**CD9 – Tetraspanin in Macaca mulatta [F7GKZ6]**

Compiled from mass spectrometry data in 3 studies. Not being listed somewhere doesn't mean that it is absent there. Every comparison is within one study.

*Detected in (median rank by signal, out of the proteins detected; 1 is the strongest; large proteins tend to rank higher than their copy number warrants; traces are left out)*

* dorsolateral prefrontal cortex: no. 120 of 1100 (1 study)
* primary visual cortex: no. 210 of 1200 (1 study)
* entorhinal cortex: no. 460 of 1300 (1 study)
* seminal plasma: no. 580 of 1600 (1 study)

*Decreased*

* gestation day 135 vs day 85, in albumin-depleted amniotic fluid from pregnant rhesus macaques: 2.3x (n=7)